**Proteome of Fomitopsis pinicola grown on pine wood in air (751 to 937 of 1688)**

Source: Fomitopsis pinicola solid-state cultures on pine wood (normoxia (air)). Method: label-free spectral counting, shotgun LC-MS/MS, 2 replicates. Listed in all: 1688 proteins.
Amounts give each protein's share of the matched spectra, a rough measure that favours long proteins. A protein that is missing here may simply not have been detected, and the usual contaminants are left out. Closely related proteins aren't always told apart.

| gene name | accession | description | amount (%) |
| --- | --- | --- | --- |
| FOMPIDRAFT_73079 | S8EKY3 | Serine/threonine-protein phosphatase | 0.038 |
| FOMPIDRAFT_1027596 | S8EI95 | Mannose-6-phosphate isomerase | 0.038 |
| FOMPIDRAFT_49935 | S8DLU8 | NAD-binding protein | 0.038 |
| FOMPIDRAFT_1022498 | S8EII4 | 40S ribosomal protein S25 | 0.038 |
| FOMPIDRAFT_38604 | S8G2E8 | Rhamnogalacturonase A/B/Epimerase-like pectate lyase domain-containing protein | 0.038 |
| FOMPIDRAFT_1059824 | S8EDV2 | Dihydrodipicolinate synthetase | 0.038 |
| FOMPIDRAFT_1026069 | S8DQ39 | Uncharacterized protein | 0.038 |
| FOMPIDRAFT_1047945 | S8FVJ3 | BD-FAE-like domain-containing protein | 0.038 |
| FOMPIDRAFT_1021958 | S8ELU6 | 60S ribosomal protein L32 | 0.038 |
| FOMPIDRAFT_1023862 | S8E6K3 | FMN hydroxy acid dehydrogenase domain-containing protein | 0.038 |
| FOMPIDRAFT_1031393 | S8E167 | Actin cytoskeleton organization protein | 0.038 |
| FOMPIDRAFT_1028616 | S8FRB9 | VID27 cytoplasmic protein | 0.038 |
| FOMPIDRAFT_48847 | S8F4S6 | Cytochrome P450 | 0.038 |
| FOMPIDRAFT_1160890 | S8FUV1 | Tail specific protease domain-containing protein | 0.038 |
| FOMPIDRAFT_1120276 | S8EEC8 | Ig-like domain-containing protein | 0.036 |
| FOMPIDRAFT_95678 | S8FML4 | Ammonium-dependent carbamoyl phosphate synthetase | 0.036 |
| FOMPIDRAFT_1143800 | S8EC46 | HCP-like protein | 0.036 |
| FOMPIDRAFT_158690 | S8FJY3 | Poly+ RNA export protein | 0.036 |
| FOMPIDRAFT_67286 | S8DNY5 | Pentafunctional AROM polypeptide | 0.036 |
| FOMPIDRAFT_1169708 | S8DP92 | Uncharacterized protein | 0.036 |
| FOMPIDRAFT_1127716 | S8DXN9 | histidine--tRNA ligase | 0.036 |
| FOMPIDRAFT_1021910 | S8G1M1 | Saccharopine dehydrogenase | 0.036 |
| FOMPIDRAFT_1145863 | S8E8P4 | UBC core domain-containing protein | 0.036 |
| FOMPIDRAFT_148803 | S8FIF6 | Nuclear pore complex protein Nup85 | 0.036 |
| FOMPIDRAFT_153578 | S8FIU1 | NAD-binding protein | 0.036 |
| FOMPIDRAFT_1060869 | S8E7G0 | Meiotically up-regulated protein Msb1/Mug8 domain-containing protein | 0.036 |
| FOMPIDRAFT_1161212 | S8E9L4 | GMP synthase [glutamine-hydrolyzing] | 0.036 |
| FOMPIDRAFT_79828 | S8DQE8 | UDP-glucose 6-dehydrogenase | 0.036 |
| FOMPIDRAFT_1110334 | S8ELL7 | O-methyltransferase family 3 protein | 0.036 |
| FOMPIDRAFT_147362 | S8EH82 | Cysteine synthase 1 | 0.036 |
| FOMPIDRAFT_1133016 | S8DR45 | amidase | 0.036 |
| FOMPIDRAFT_1024036 | S8E9E7 | ornithine carbamoyltransferase | 0.036 |
| FOMPIDRAFT_1022082 | S8EKP4 | Mitochondrial carrier | 0.036 |
| FOMPIDRAFT_1125247 | S8E6C6 | PCI domain-containing protein | 0.036 |
| FOMPIDRAFT_1045363 | S8EJK1 | peptidylprolyl isomerase | 0.036 |
| FOMPIDRAFT_1022307 | S8G045 | 60S ribosomal protein L36 | 0.036 |
| FOMPIDRAFT_1035557 | S8EFZ7 | threonine synthase | 0.036 |
| FOMPIDRAFT_1133380 | S8DUS9 | Succinate dehydrogenase [ubiquinone] iron-sulfur subunit, mitochondrial | 0.036 |
| FOMPIDRAFT_1147739 | S8E1N8 | DNA replication licensing factor MCM5 | 0.036 |
| FOMPIDRAFT_1061291 | S8E019 | Nucleoporin Nup133/Nup155-like C-terminal domain-containing protein | 0.035 |
| FOMPIDRAFT_1119374 | S8FKT2 | ATPase dynein-related AAA domain-containing protein | 0.034 |
| FOMPIDRAFT_148739 | S8EG84 | K Homology domain-containing protein | 0.034 |
| FOMPIDRAFT_1149950 | S8FG62 | CTP synthase | 0.034 |
| FOMPIDRAFT_150128 | S8E8Y5 | Cytosolic endo-beta-N-acetylglucosaminidase TIM barrel domain-containing protein | 0.034 |
| FOMPIDRAFT_93907 | S8EWU6 | AB hydrolase-1 domain-containing protein | 0.034 |
| FOMPIDRAFT_83057 | S8F624 | E2 ubiquitin-conjugating enzyme | 0.034 |
| FOMPIDRAFT_1135699 | S8EVL3 | Alpha/beta-hydrolase | 0.034 |
| FOMPIDRAFT_1019943 | S8DTQ8 | TIM-barrel domain-containing protein | 0.034 |
| MCM7 | S8F568 | DNA replication licensing factor MCM7 | 0.034 |
| FOMPIDRAFT_1023878 | S8FFT7 | NAD-binding protein | 0.034 |
| FOMPIDRAFT_1024363 | S8E714 | Uncharacterized protein | 0.034 |
| FOMPIDRAFT_1164358 | S8E2U8 | 40S ribosomal protein S27 | 0.034 |
| FOMPIDRAFT_1024909 | S8DXH5 | mitogen-activated protein kinase kinase | 0.034 |
| FOMPIDRAFT_158220 | S8F3G4 | Very-long-chain 3-oxoacyl-CoA reductase | 0.034 |
| FOMPIDRAFT_71519 | S8E511 | ATP synthase subunit 5, mitochondrial | 0.034 |
| FOMPIDRAFT_150931 | S8FCD4 | AP complex subunit beta | 0.034 |
| FOMPIDRAFT_1024945 | S8FGY8 | Homoaconitase, mitochondrial | 0.034 |
| FOMPIDRAFT_1026500 | S8F3M4 | RanBD1 domain-containing protein | 0.034 |
| FOMPIDRAFT_149332 | S8FAZ6 | Cytochrome P450 | 0.034 |
| FOMPIDRAFT_136788 | S8FV28 | LAG1-DNAbind-domain-containing protein | 0.034 |
| FOMPIDRAFT_1022984 | S8FVE3 | NADP-dependent oxidoreductase domain-containing protein | 0.034 |
| FOMPIDRAFT_1125780 | S8E1Z0 | Enoyl reductase (ER) domain-containing protein | 0.034 |
| FOMPIDRAFT_1021343 | S8EK55 | Proline iminopeptidase | 0.034 |
| FOMPIDRAFT_38645 | S8FTD1 | Altered inheritance of mitochondria protein 24, mitochondrial | 0.034 |
| FOMPIDRAFT_88546 | S8FDT7 | Amidohydrolase-related domain-containing protein | 0.034 |
| FOMPIDRAFT_1147116 | S8E8U6 | EML-like second beta-propeller domain-containing protein | 0.034 |
| FOMPIDRAFT_1026138 | S8DM82 | Oxysterol-binding protein | 0.034 |
| FOMPIDRAFT_1146531 | S8E5P2 | MI domain-containing protein | 0.034 |
| FOMPIDRAFT_135765 | S8E9E2 | NAD-binding protein | 0.033 |
| FOMPIDRAFT_1022858 | S8EC24 | NADP-dependent oxidoreductase domain-containing protein | 0.032 |
| FOMPIDRAFT_1139037 | S8G6N1 | Uncharacterized protein | 0.032 |
| FOMPIDRAFT_1115220 | S8FQM2 | Peptide hydrolase | 0.032 |
| FOMPIDRAFT_132291 | S8ECS8 | 3-hydroxybutyryl-CoA dehydrogenase | 0.032 |
| FOMPIDRAFT_1036649 | S8FH32 | Mitochondrial carrier | 0.032 |
| FOMPIDRAFT_58726 | S8F5Q1 | glutathione transferase | 0.032 |
| FOMPIDRAFT_63148 | S8F6W3 | Beta-mannosidase B | 0.032 |
| FOMPIDRAFT_1022279 | S8G012 | N1221-domain-containing protein | 0.032 |
| FOMPIDRAFT_95628 | S8FH93 | NAD-binding protein | 0.032 |
| FOMPIDRAFT_1024852 | S8F8E9 | Peptidyl-prolyl cis-trans isomerase | 0.032 |
| FOMPIDRAFT_1023527 | S8ECM0 | RNA helicase | 0.032 |
| FOMPIDRAFT_1159750 | S8EDY9 | aspartyl aminopeptidase | 0.032 |
| FOMPIDRAFT_1023235 | S8FJH0 | VHS domain-containing protein | 0.032 |
| FOMPIDRAFT_1054649 | S8DNE0 | 1,3-beta-glucanosyltransferase | 0.032 |
| FOMPIDRAFT_1110430 | S8ETS5 | Adenylyl cyclase-associated protein | 0.032 |
| FOMPIDRAFT_1119459 | S8FU94 | CN hydrolase domain-containing protein | 0.032 |
| FOMPIDRAFT_1024540 | S8E0B1 | RRM domain-containing protein | 0.032 |
| FOMPIDRAFT_1143035 | S8FP36 | ATP-dependent (S)-NAD(P)H-hydrate dehydratase | 0.032 |
| FOMPIDRAFT_1023363 | S8EDI6 | Dihydroorotate dehydrogenase (quinone), mitochondrial | 0.032 |
| FOMPIDRAFT_162408 | S8E1W0 | Protein-serine/threonine kinase | 0.032 |
| FOMPIDRAFT_1139187 | S8EQ61 | peptidylprolyl isomerase | 0.032 |
| FOMPIDRAFT_1022060 | S8EFN1 | Cobalamin-independent methionine synthase MetE C-terminal/archaeal domain-containing protein | 0.032 |
| FOMPIDRAFT_161848 | S8EJ09 | Peptidyl-prolyl cis-trans isomerase D | 0.032 |
| FOMPIDRAFT_1044244 | S8F2T0 | sphingolipid C(9)-methyltransferase | 0.032 |
| FOMPIDRAFT_1024859 | S8DXM9 | Histone H3 | 0.032 |
| FOMPIDRAFT_1113035 | S8EMD2 | amidase | 0.032 |
| FOMPIDRAFT_1125403 | S8FL48 | Aminotransferase class I/classII large domain-containing protein | 0.032 |
| FOMPIDRAFT_1021469 | S8ELP5 | ABC multidrug transporter MDR1 | 0.031 |
| FOMPIDRAFT_1158982 | S8EEM4 | Antiviral helicase | 0.031 |
| MDM10 | S8FWX5 | Mitochondrial distribution and morphology protein 10 | 0.031 |
| FOMPIDRAFT_1022714 | S8EHT9 | Isopropylmalate dehydrogenase-like domain-containing protein | 0.031 |
| FOMPIDRAFT_135963 | S8ECU8 | glutamate-5-semialdehyde dehydrogenase | 0.031 |
| FOMPIDRAFT_1047733 | S8EHH3 | TPR-like protein | 0.031 |
| FOMPIDRAFT_1052102 | S8DYU7 | Tr-type G domain-containing protein | 0.031 |
| FOMPIDRAFT_1142360 | S8FQA6 | ClpP/crotonase | 0.031 |
| FOMPIDRAFT_66542 | S8DST3 | Uncharacterized protein | 0.031 |
| FOMPIDRAFT_87923 | S8EEQ6 | F-box domain-containing protein | 0.031 |
| FOMPIDRAFT_1024669 | S8E0Q7 | Eukaryotic translation initiation factor 2A | 0.031 |
| FOMPIDRAFT_1062644 | S8DSH1 | Uncharacterized protein | 0.031 |
| FOMPIDRAFT_1127222 | S8F8U7 | Chorismate synthase | 0.031 |
| FOMPIDRAFT_161665 | S8DTB6 | Ubiquitin carboxyl-terminal hydrolase | 0.031 |
| FOMPIDRAFT_1123461 | S8E5Q1 | Cytochrome P450 | 0.031 |
| FOMPIDRAFT_1044932 | S8EN56 | Cytoplasmic protein | 0.031 |
| FOMPIDRAFT_1023791 | S8E6X2 | Importin N-terminal domain-containing protein | 0.031 |
| FOMPIDRAFT_1021388 | S8G5Y4 | very-long-chain enoyl-CoA reductase | 0.03 |
| FOMPIDRAFT_1030975 | S8E3E3 | S1 motif domain-containing protein | 0.03 |
| FOMPIDRAFT_89436 | S8FNB8 | Developmentally regulated GTP binding protein 1 | 0.03 |
| FOMPIDRAFT_1026390 | S8DRS3 | Mitochondrial carrier | 0.03 |
| FOMPIDRAFT_84691 | S8EJ16 | L-lactate dehydrogenase (cytochrome) | 0.03 |
| FOMPIDRAFT_72045 | S8FHC9 | Uncharacterized protein | 0.029 |
| FOMPIDRAFT_148936 | S8E7U5 | Dbl domain-containing protein | 0.029 |
| FOMPIDRAFT_137417 | S8FRD8 | Nucleoporin NUP188 | 0.029 |
| FOMPIDRAFT_150898 | S8FPX2 | Proteasome subunit beta | 0.029 |
| FOMPIDRAFT_1128019 | S8DXC3 | HD domain-containing protein | 0.029 |
| FOMPIDRAFT_1125160 | S8E6G8 | Carbonic anhydrase | 0.029 |
| FOMPIDRAFT_156336 | S8FWZ3 | Aminotransferase class I/classII large domain-containing protein | 0.029 |
| FOMPIDRAFT_61833 | S8FC83 | NAD-binding protein | 0.029 |
| FOMPIDRAFT_158383 | S8EP43 | Proteasome subunit beta | 0.029 |
| FOMPIDRAFT_39757 | S8F5X7 | Ribose-5-phosphate isomerase | 0.029 |
| FOMPIDRAFT_50286 | S8F535 | histidine kinase | 0.029 |
| FOMPIDRAFT_1025401 | S8DZ00 | PCI domain-containing protein | 0.029 |
| FOMPIDRAFT_1046000 | S8G3A3 | Fe2OG dioxygenase domain-containing protein | 0.029 |
| FOMPIDRAFT_1021822 | S8EHG6 | Proteasome subunit alpha type | 0.029 |
| FOMPIDRAFT_1029469 | S8EC30 | Transketolase-like pyrimidine-binding domain-containing protein | 0.029 |
| FOMPIDRAFT_1122645 | S8E5N1 | Aminopeptidase P N-terminal domain-containing protein | 0.029 |
| FOMPIDRAFT_1043679 | S8F8S2 | Probable vacuolar protein sorting-associated protein 16 homolog | 0.029 |
| FOMPIDRAFT_153448 | S8E134 | FAD/NAD-binding domain-containing protein | 0.029 |
| FOMPIDRAFT_1037049 | S8FCM4 | Arginase | 0.029 |
| FOMPIDRAFT_79914 | S8F8U0 | Cytochrome c-type biogenesis protein H TPR domain-containing protein | 0.029 |
| FOMPIDRAFT_1029237 | S8EDK5 | Peptidase M20 dimerisation domain-containing protein | 0.029 |
| FOMPIDRAFT_1125222 | S8E1A7 | Activator of Hsp90 ATPase AHSA1-like N-terminal domain-containing protein | 0.029 |
| FOMPIDRAFT_1026285 | S8DL44 | ABM domain-containing protein | 0.029 |
| FOMPIDRAFT_1024913 | S8DYX2 | Peptidase S9 prolyl oligopeptidase catalytic domain-containing protein | 0.029 |
| FOMPIDRAFT_1120317 | S8EDT6 | Eukaryotic translation initiation factor 4C | 0.029 |
| FOMPIDRAFT_158274 | S8FH43 | chitinase | 0.029 |
| FOMPIDRAFT_1057692 | S8FUL8 | Triosephosphate isomerase | 0.029 |
| FOMPIDRAFT_1154493 | S8ESK7 | Protein kinase domain-containing protein | 0.029 |
| FOMPIDRAFT_151006 | S8EFH9 | Vacuolar protein sorting-associated protein 26 | 0.029 |
| FOMPIDRAFT_1131961 | S8DX46 | ClpP/crotonase | 0.029 |
| FOMPIDRAFT_1022756 | S8FMQ8 | Uncharacterized protein | 0.029 |
| FOMPIDRAFT_1114837 | S8EKR7 | Eukaryotic translation initiation factor 3 subunit H | 0.029 |
| FOMPIDRAFT_1036613 | S8E8A3 | Phospho-2-dehydro-3-deoxyheptonate aldolase | 0.029 |
| FOMPIDRAFT_1151318 | S8DRZ7 | Protein kinase domain-containing protein | 0.027 |
| FOMPIDRAFT_1151043 | S8DYX0 | Tyrosine--tRNA ligase | 0.027 |
| FOMPIDRAFT_1168642 | S8DS06 | rRNA 2'-O-methyltransferase fibrillarin | 0.027 |
| FOMPIDRAFT_100935 | S8DZ58 | Glycosyltransferase family 24 protein | 0.027 |
| FOMPIDRAFT_1028863 | S8EDV0 | Uroporphyrinogen decarboxylase | 0.027 |
| FOMPIDRAFT_1049739 | S8E6Y3 | RRM domain-containing protein | 0.027 |
| FOMPIDRAFT_1030401 | S8FGL5 | Ribophorin II | 0.027 |
| FOMPIDRAFT_153147 | S8EJP6 | Metallo-beta-lactamase protein | 0.027 |
| FOMPIDRAFT_1049354 | S8FRF9 | ABC transporter domain-containing protein | 0.027 |
| FOMPIDRAFT_1029776 | S8FTN3 | EthD domain-containing protein | 0.027 |
| FOMPIDRAFT_1163505 | S8E4K2 | Exportin-1/Importin-beta-like domain-containing protein | 0.027 |
| FOMPIDRAFT_1032339 | S8DZE2 | PAS domain-containing protein | 0.027 |
| FOMPIDRAFT_1158787 | S8EJ40 | tripeptidyl-peptidase II | 0.027 |
| FOMPIDRAFT_1023245 | S8EEA3 | Bax inhibitor family protein | 0.027 |
| FOMPIDRAFT_1118818 | S8EBS9 | Homoserine dehydrogenase | 0.027 |
| FOMPIDRAFT_101552 | S8DPP3 | RNA helicase | 0.027 |
| FOMPIDRAFT_102087 | S8DT86 | 3'(2'),5'-bisphosphate nucleotidase | 0.027 |
| FOMPIDRAFT_1022885 | S8FVH0 | Translocon Sec61/SecY plug domain-containing protein | 0.027 |
| FOMPIDRAFT_1022014 | S8FT46 | Cytochrome b-c1 complex subunit Rieske, mitochondrial | 0.027 |
| FOMPIDRAFT_1024335 | S8FLA8 | Casein kinase II subunit alpha | 0.027 |
| FOMPIDRAFT_1021792 | S8EMG6 | ATP synthase subunit delta, mitochondrial | 0.027 |
| FOMPIDRAFT_1121847 | S8FR84 | Uncharacterized protein | 0.027 |
| FOMPIDRAFT_1118749 | S8EBE9 | AAA+ ATPase domain-containing protein | 0.027 |
| FOMPIDRAFT_1124144 | S8E4K5 | Protein YOP1 | 0.027 |
| FOMPIDRAFT_1026145 | S8F6J1 | NAD-binding protein | 0.027 |
| FOMPIDRAFT_1113649 | S8EJG8 | Alpha/beta hydrolase fold-3 domain-containing protein | 0.027 |
| FOMPIDRAFT_1148591 | S8E540 | NEDD8-activating enzyme E1 catalytic subunit | 0.027 |
| FOMPIDRAFT_1039355 | S8EM69 | RNA helicase | 0.027 |
| FOMPIDRAFT_128928 | S8FNM8 | Actin protein Arp4p | 0.027 |
| FOMPIDRAFT_133050 | S8G644 | Carboxymuconolactone decarboxylase-like domain-containing protein | 0.027 |
| FOMPIDRAFT_63796 | S8DK21 | Xylanolytic transcriptional activator regulatory domain-containing protein | 0.027 |
| FOMPIDRAFT_1060019 | S8E916 | Peptide hydrolase | 0.027 |
| FOMPIDRAFT_1023801 | S8E5T3 | L-type lectin-like domain-containing protein | 0.027 |
| BNA1 | S8DYK8 | 3-hydroxyanthranilate 3,4-dioxygenase | 0.027 |
| FOMPIDRAFT_1058067 | S8G1S3 | Eukaryotic translation initiation factor 3 subunit K | 0.027 |
| FOMPIDRAFT_1019454 | S8DW98 | MPN domain-containing protein | 0.027 |